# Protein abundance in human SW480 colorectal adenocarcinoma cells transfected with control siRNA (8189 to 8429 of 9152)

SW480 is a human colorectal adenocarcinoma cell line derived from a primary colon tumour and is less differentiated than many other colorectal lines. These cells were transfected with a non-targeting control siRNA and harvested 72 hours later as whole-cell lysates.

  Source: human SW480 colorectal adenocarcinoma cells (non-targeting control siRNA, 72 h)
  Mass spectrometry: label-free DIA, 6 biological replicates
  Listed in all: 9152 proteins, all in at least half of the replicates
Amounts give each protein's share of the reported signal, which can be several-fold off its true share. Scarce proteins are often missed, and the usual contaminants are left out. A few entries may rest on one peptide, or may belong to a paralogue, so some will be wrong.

8189. SPOP, Speckle-type POZ protein | 3.8 ppm
8190. ABTB1, Ankyrin repeat and BTB/POZ domain-containing protein 1 | 3.8 ppm
8191. MAMLD1, Mastermind-like domain-containing protein 1 | 3.8 ppm
8192. EIF4EBP2, Eukaryotic translation initiation factor 4E-binding protein 2 | 3.8 ppm
8193. PEDS1, Plasmanylethanolamine desaturase 1 | 3.8 ppm
8194. MPV17, Mitochondrial inner membrane protein Mpv17 | 3.8 ppm
8195. HROB, Homologous recombination OB-fold protein | 3.8 ppm
8196. ZNF566, Zinc finger protein 566 | 3.8 ppm
8197. TRPM7, Transient receptor potential cation channel subfamily M member 7 | 3.7 ppm
8198. TTC39B, Tetratricopeptide repeat protein 39B | 3.7 ppm
8199. MIB2, E3 ubiquitin-protein ligase MIB2 | 3.7 ppm
8200. GSTM4, Glutathione S-transferase Mu 4 | 3.7 ppm
8201. RTTN, Rotatin | 3.7 ppm
8202. FBH1, F-box DNA helicase 1 | 3.7 ppm
8203. IFT70B, Intraflagellar transport protein 70B | 3.7 ppm
8204. SZT2, KICSTOR complex protein SZT2 | 3.7 ppm
8205. BMI1, Polycomb complex protein BMI-1 | 3.7 ppm
8206. NID1, Nidogen-1 | 3.7 ppm
8207. TCTN3, Tectonic-3 | 3.7 ppm
8208. SNX13, Sorting nexin-13 | 3.7 ppm
8209. GPBP1L1, Vasculin-like protein 1 | 3.7 ppm
8210. GABPB2, GA-binding protein subunit beta-2 | 3.7 ppm
8211. VPS13B, Intermembrane lipid transfer protein VPS13B | 3.7 ppm
8212. MAFK, Transcription factor MafK | 3.7 ppm
8213. MREG, Melanoregulin | 3.7 ppm
8214. ORAI1, Calcium release-activated calcium channel protein 1 | 3.7 ppm
8215. HPSE, Heparanase | 3.6 ppm
8216. USP38, Ubiquitin carboxyl-terminal hydrolase 38 | 3.6 ppm
8217. ZNF146, Zinc finger protein OZF | 3.6 ppm
8218. TMEM51, Transmembrane protein 51 | 3.6 ppm
8219. ATF6B, Cyclic AMP-dependent transcription factor ATF-6 beta | 3.6 ppm
8220. SRCIN1, SRC kinase signaling inhibitor 1 | 3.6 ppm
8221. FERRY3, Ferry endosomal RAB5 effector complex subunit 3 | 3.6 ppm
8222. TAF1D, TATA box-binding protein-associated factor RNA polymerase I subunit D | 3.6 ppm
8223. TOMM40L, Mitochondrial import receptor subunit TOM40B | 3.6 ppm
8224. TRIM68, E3 ubiquitin-protein ligase TRIM68 | 3.6 ppm
8225. TBC1D14, TBC1 domain family member 14 | 3.6 ppm
8226. PLOD2, Procollagen-lysine,2-oxoglutarate 5-dioxygenase 2 | 3.6 ppm
8227. PCDHGA11, Protocadherin gamma-A11 | 3.6 ppm
8228. PMS2CL, Protein PMS2CL | 3.6 ppm
8229. ZNF503, Zinc finger protein 503 | 3.6 ppm
8230. SERGEF, Secretion-regulating guanine nucleotide exchange factor | 3.6 ppm
8231. ZNF672, Zinc finger protein 672 | 3.6 ppm
8232. ZNG1C/ZNG1E, Zinc-regulated GTPase metalloprotein activator 1C | 3.6 ppm
8233. INSIG2, Insulin-induced gene 2 protein | 3.6 ppm
8234. TBC1D8, TBC1 domain family member 8 | 3.6 ppm
8235. LYZ, Lysozyme C | 3.6 ppm
8236. CCL26, C-C motif chemokine 26 | 3.6 ppm
8237. REXO1, RNA exonuclease 1 homolog | 3.6 ppm
8238. MTLN, Mitoregulin | 3.6 ppm
8239. KLHDC3, Kelch domain-containing protein 3 | 3.6 ppm
8240. FBXW5, F-box/WD repeat-containing protein 5 | 3.6 ppm
8241. AKR1B10, Aldo-keto reductase family 1 member B10 | 3.6 ppm
8242. TESC, Calcineurin B homologous protein 3 | 3.6 ppm
8243. PRELID3B, PRELI domain containing protein 3B | 3.6 ppm
8244. TINF2, TERF1-interacting nuclear factor 2 | 3.6 ppm
8245. NR4A1, Nuclear receptor subfamily 4immunitygroup A member 1 | 3.6 ppm
8246. NR1D1, Nuclear receptor subfamily 1 group D member 1 | 3.6 ppm
8247. ZDHHC7, Palmitoyltransferase ZDHHC7 | 3.6 ppm
8248. MOSPD3, Motile sperm domain-containing protein 3 | 3.6 ppm
8249. PRICKLE3, Prickle planar cell polarity protein 3 | 3.5 ppm
8250. CCDC28A, Coiled-coil domain-containing protein 28A | 3.5 ppm
8251. RPL26L1, Ribosomal protein uL24-like | 3.5 ppm
8252. ABCD4, Lysosomal cobalamin transporter ABCD4 | 3.5 ppm
8253. TMEM30B, Cell cycle control protein 50B | 3.5 ppm
8254. SIDT2, SID1 transmembrane family member 2 | 3.5 ppm
8255. MUTYH, Adenine DNA glycosylase | 3.5 ppm
8256. ZCCHC3, Zinc finger CCHC domain-containing protein 3 | 3.5 ppm
8257. FGF19, Fibroblast growth factor 19 | 3.5 ppm
8258. RGS12, Regulator of G-protein signaling 12 | 3.5 ppm
8259. CTNNA2, Catenin alpha-2 | 3.5 ppm
8260. TRIB1, Tribbles homolog 1 | 3.5 ppm
8261. NR1D2, Nuclear receptor subfamily 1 group D member 2 | 3.5 ppm
8262. RAD51D, DNA repair protein RAD51 homolog 4 | 3.5 ppm
8263. FXYD5, FXYD domain-containing ion transport regulator 5 | 3.5 ppm
8264. SUCO, SUN domain-containing ossification factor | 3.5 ppm
8265. COL9A3, Collagen alpha-3(IX) chain | 3.5 ppm
8266. HES1, Transcription factor HES-1 | 3.5 ppm
8267. CACNB3, Voltage-dependent L-type calcium channel subunit beta-3 | 3.5 ppm
8268. FAM76A, Protein FAM76A | 3.5 ppm
8269. TAPT1, Transmembrane anterior posterior transformation protein 1 homolog | 3.5 ppm
8270. PRSS22, Brain-specific serine protease 4 | 3.5 ppm
8271. TNFSF10, Tumor necrosis factor ligand superfamily member 10 | 3.5 ppm
8272. ZNF486, Zinc finger protein 486 | 3.5 ppm
8273. SLC4A11, Solute carrier family 4 member 11 | 3.5 ppm
8274. BAMBI, BMP and activin membrane-bound inhibitor homolog | 3.5 ppm
8275. SREBF2, Sterol regulatory element-binding protein 2 | 3.5 ppm
8276. ZNF443, Zinc finger protein 443 | 3.5 ppm
8277. ADCK1, AarF domain-containing protein kinase 1 | 3.5 ppm
8278. NUBPL, Iron-sulfur cluster transfer protein NUBPL | 3.5 ppm
8279. ZNHIT1, Zinc finger HIT domain-containing protein 1 | 3.5 ppm
8280. RPS6KA6, Ribosomal protein S6 kinase alpha-6 | 3.5 ppm
8281. EBI3, Interleukin-27 subunit beta | 3.5 ppm
8282. MAN1A1, Mannosyl-oligosaccharide 1,2-alpha-mannosidase IA | 3.5 ppm
8283. RASA4B, Ras GTPase-activating protein 4B | 3.5 ppm
8284. GJA3, Gap junction alpha-3 protein | 3.5 ppm
8285. MAP3K1, Mitogen-activated protein kinase kinase kinase 1 | 3.4 ppm
8286. ATG4C, Cysteine protease ATG4C | 3.4 ppm
8287. SPATA33, Spermatogenesis-associated protein 33 | 3.4 ppm
8288. LYSMD1, LysM and putative peptidoglycan-binding domain-containing protein 1 | 3.4 ppm
8289. DYNC2I1, Cytoplasmic dynein 2 intermediate chain 1 | 3.4 ppm
8290. DOT1L, Histone-lysine N-methyltransferase, H3 lysine-79 specific | 3.4 ppm
8291. CNTN1, Contactin-1 | 3.4 ppm
8292. PLEKHM1, Pleckstrin homology domain-containing family M member 1 | 3.4 ppm
8293. DERPC, Decreased expression in renal and prostate cancer protein | 3.4 ppm
8294. CLTCL1, Clathrin heavy chain 2 | 3.4 ppm
8295. SREBF1, Sterol regulatory element-binding protein 1 | 3.4 ppm
8296. HSPBAP1, HSPB1-associated protein 1 | 3.4 ppm
8297. ZNF224, Zinc finger protein 224 | 3.4 ppm
8298. CACHD1, VWFA and cache domain-containing protein 1 | 3.4 ppm
8299. CERK, Ceramide kinase | 3.4 ppm
8300. KCTD2, BTB/POZ domain-containing protein KCTD2 | 3.4 ppm
8301. FURIN, Furin | 3.4 ppm
8302. NDFIP2, NEDD4 family-interacting protein 2 | 3.4 ppm
8303. ST6GALNAC4, Alpha-N-acetyl-neuraminyl-2,3-beta-galactosyl-1,3-N-acetyl-galactosaminide alpha-2,6-sialyltransferase | 3.4 ppm
8304. CDIN1, CDAN1-interacting nuclease 1 | 3.4 ppm
8305. ZNF254, Zinc finger protein 254 | 3.4 ppm
8306. MFSD11, UNC93-like protein MFSD11 | 3.4 ppm
8307. ALKBH8, tRNA (carboxymethyluridine(34)-5-O)-methyltransferase ALKBH8 | 3.4 ppm
8308. TMEM242, Transmembrane protein 242 | 3.4 ppm
8309. STC2, Stanniocalcin-2 | 3.4 ppm
8310. TMEM222, Transmembrane protein 222 | 3.4 ppm
8311. DOC2A, Double C2-like domain-containing protein alpha | 3.3 ppm
8312. TICAM1, TIR domain-containing adapter molecule 1 | 3.3 ppm
8313. AGGF1, Angiogenic factor with G patch and FHA domains 1 | 3.3 ppm
8314. CDC14A, Dual specificity protein phosphatase CDC14A | 3.3 ppm
8315. FAM50B, Protein FAM50B | 3.3 ppm
8316. SLC52A3, Solute carrier family 52, riboflavin transporter, member 3 | 3.3 ppm
8317. DNA2, DNA replication ATP-dependent helicase/nuclease DNA2 | 3.3 ppm
8318. WWOX, WW domain-containing oxidoreductase | 3.3 ppm
8319. C6orf89, Bombesin receptor-activated protein C6orf89 | 3.3 ppm
8320. PWWP2B, PWWP domain-containing protein 2B | 3.3 ppm
8321. ABHD15, Protein ABHD15 | 3.3 ppm
8322. NOMO1, BOS complex subunit NOMO1 | 3.3 ppm
8323. CREBZF, CREB/ATF bZIP transcription factor | 3.3 ppm
8324. ZDHHC17, Palmitoyltransferase ZDHHC17 | 3.3 ppm
8325. PRR14L, Protein PRR14L | 3.3 ppm
8326. DTWD2, tRNA-uridine aminocarboxypropyltransferase 2 | 3.3 ppm
8327. COX10, Protoheme IX farnesyltransferase, mitochondrial | 3.3 ppm
8328. GIPC2, PDZ domain-containing protein GIPC2 | 3.3 ppm
8329. ZNF460, Zinc finger protein 460 | 3.3 ppm
8330. FOS, Protein c-Fos | 3.3 ppm
8331. GTF2H2C, General transcription factor IIH subunit 2-like protein | 3.3 ppm
8332. TGDS, dTDP-D-glucose 4,6-dehydratase | 3.3 ppm
8333. TTC8, Tetratricopeptide repeat protein 8 | 3.3 ppm
8334. MSANTD4, Myb/SANT-like DNA-binding domain-containing protein 4 | 3.3 ppm
8335. MTSS2, Protein MTSS 2 | 3.3 ppm
8336. RND3, Rho-related GTP-binding protein RhoE | 3.3 ppm
8337. UPRT, Uracil phosphoribosyltransferase homolog | 3.3 ppm
8338. STIMATE, Store-operated calcium entry regulator STIMATE | 3.3 ppm
8339. KIAA0753, Protein moonraker | 3.3 ppm
8340. LIPG, Endothelial lipase | 3.3 ppm
8341. TNIP2, TNFAIP3-interacting protein 2 | 3.3 ppm
8342. ZNF519, Zinc finger protein 519 | 3.3 ppm
8343. VSIG10, V-set and immunoglobulin domain-containing protein 10 | 3.3 ppm
8344. NAPEPLD, N-acyl-phosphatidylethanolamine-hydrolyzing phospholipase D | 3.3 ppm
8345. SCNM1, Sodium channel modifier 1 | 3.3 ppm
8346. BCL3, B-cell lymphoma 3 protein | 3.2 ppm
8347. METTL4, N(6)-adenine-specific methyltransferase METTL4 | 3.2 ppm
8348. KICS2, KICSTOR subunit 2 | 3.2 ppm
8349. KLHL20, Kelch-like protein 20 | 3.2 ppm
8350. ZNF354A, Zinc finger protein 354A | 3.2 ppm
8351. THUMPD2, U6 snRNA (guanine-N(2))-methyltransferase THUMPD2 | 3.2 ppm
8352. PHLPP2, PH domain leucine-rich repeat-containing protein phosphatase 2 | 3.2 ppm
8353. SLC1A3, Excitatory amino acid transporter 1 | 3.2 ppm
8354. FOXN2, Forkhead box protein N2 | 3.2 ppm
8355. TCF3, Transcription factor E2-alpha | 3.2 ppm
8356. UBXN10, UBX domain-containing protein 10 | 3.2 ppm
8357. RCHY1, RING finger and CHY zinc finger domain-containing protein 1 | 3.2 ppm
8358. FAM185A, Protein FAM185A | 3.2 ppm
8359. FUT4, Alpha-(1,3)-fucosyltransferase 4 | 3.2 ppm
8360. GAS6, Growth arrest-specific protein 6 | 3.2 ppm
8361. SLC39A1, Zinc transporter ZIP1 | 3.2 ppm
8362. RPS6KC1, Ribosomal protein S6 kinase delta-1 | 3.2 ppm
8363. IFT46, Intraflagellar transport protein 46 homolog | 3.2 ppm
8364. FANCC, Fanconi anemia group C protein | 3.2 ppm
8365. PTPRD, Receptor-type tyrosine-protein phosphatase delta | 3.2 ppm
8366. PAGR1, PAXIP1-associated glutamate-rich protein 1 | 3.2 ppm
8367. FEM1C, Protein fem-1 homolog C | 3.2 ppm
8368. EP400P1, Putative EP400-like protein | 3.2 ppm
8369. TBC1D31, TBC1 domain family member 31 | 3.2 ppm
8370. BORA, Protein aurora borealis | 3.2 ppm
8371. ZBTB9, Zinc finger and BTB domain-containing protein 9 | 3.2 ppm
8372. RAD54L, DNA repair and recombination protein RAD54-like | 3.2 ppm
8373. SLC25A14, Brain mitochondrial carrier protein 1 | 3.2 ppm
8374. PCMTD2, Protein-L-isoaspartate O-methyltransferase domain-containing protein 2 | 3.2 ppm
8375. LRRC75A, Leucine-rich repeat-containing protein 75A | 3.2 ppm
8376. EGR1, Early growth response protein 1 | 3.1 ppm
8377. RWDD2B, RWD domain-containing protein 2B | 3.1 ppm
8378. TTC6, Tetratricopeptide repeat protein 6 | 3.1 ppm
8379. BTN3A3, Butyrophilin subfamily 3 member A3 | 3.1 ppm
8380. PTP4A1, Protein tyrosine phosphatase type IVA 1 | 3.1 ppm
8381. AKAP5, A-kinase anchor protein 5 | 3.1 ppm
8382. GMCL1, Germ cell-less protein-like 1 | 3.1 ppm
8383. KANK1, KN motif and ankyrin repeat domain-containing protein 1 | 3.1 ppm
8384. PEX7, Peroxisomal targeting signal 2 receptor | 3.1 ppm
8385. STARD3, StAR-related lipid transfer protein 3 | 3.1 ppm
8386. KLHL26, Kelch-like protein 26 | 3.1 ppm
8387. DCAF15, DDB1- and CUL4-associated factor 15 | 3.1 ppm
8388. ZHX3, Zinc fingers and homeoboxes protein 3 | 3.1 ppm
8389. ASPHD1, Aspartate beta-hydroxylase domain-containing protein 1 | 3.1 ppm
8390. CSNK1G2, Casein kinase I isoform gamma-2 | 3.1 ppm
8391. INO80B, INO80 complex subunit B | 3.1 ppm
8392. ZFPM1, Zinc finger protein ZFPM1 | 3.1 ppm
8393. ZZZ3, ZZ-type zinc finger-containing protein 3 | 3.1 ppm
8394. SNRNP48, U11/U12 small nuclear ribonucleoprotein 48 kDa protein | 3.1 ppm
8395. ZNF516, Zinc finger protein 516 | 3.1 ppm
8396. MTBP, Mdm2-binding protein | 3.1 ppm
8397. MAPDA, N6-Methyl-AMP deaminase | 3.1 ppm
8398. ABRAXAS1, BRCA1-A complex subunit Abraxas 1 | 3.1 ppm
8399. TRERF1, Transcriptional-regulating factor 1 | 3.1 ppm
8400. HECA, Headcase protein homolog | 3.1 ppm
8401. SELPLG, P-selectin glycoprotein ligand 1 | 3.1 ppm
8402. TMC6, Transmembrane channel-like protein 6 | 3.1 ppm
8403. MARCHF7, E3 ubiquitin-protein ligase MARCHF7 | 3 ppm
8404. XRCC2, DNA repair protein XRCC2 | 3 ppm
8405. NCKAP5L, Nck-associated protein 5-like | 3 ppm
8406. SLC17A9, Voltage-gated purine nucleotide uniporter SLC17A9 | 3 ppm
8407. ZBED4, Zinc finger BED domain-containing protein 4 | 3 ppm
8408. PIGX, GPI alpha-1,4-mannosyltransferase I, stabilizing subunit | 3 ppm
8409. EPB41L4B, Band 4.1-like protein 4B | 3 ppm
8410. APLF, Aprataxin and PNK-like factor | 3 ppm
8411. MTARC1, Mitochondrial amidoxime-reducing component 1 | 3 ppm
8412. C11orf52, Uncharacterized protein C11orf52 | 3 ppm
8413. AMN1, Protein AMN1 homolog | 3 ppm
8414. CCNL2, Cyclin-L2 | 3 ppm
8415. PIAS3, E3 SUMO-protein ligase PIAS3 | 3 ppm
8416. JOSD1, Josephin-1 | 3 ppm
8417. TMEM14A, Transmembrane protein 14A | 3 ppm
8418. RPUSD1, RNA pseudouridylate synthase domain-containing protein 1 | 3 ppm
8419. FOXQ1, Forkhead box protein Q1 | 3 ppm
8420. CGREF1, Cell growth regulator with EF hand domain protein 1 | 3 ppm
8421. MIER2, Mesoderm induction early response protein 2 | 3 ppm
8422. PBLD, Phenazine biosynthesis-like domain-containing protein | 3 ppm
8423. NFE2, Transcription factor NF-E2 45 kDa subunit | 3 ppm
8424. ELF3, ETS-related transcription factor Elf-3 | 3 ppm
8425. DNAAF9, Dynein axonemal assembly factor 9 | 3 ppm
8426. ANKRD31, Ankyrin repeat domain-containing protein 31 | 3 ppm
8427. RCBTB1, RCC1 and BTB domain-containing protein 1 | 3 ppm
8428. DKK3, Dickkopf-related protein 3 | 3 ppm
8429. MBTD1, MBT domain-containing protein 1 | 3 ppm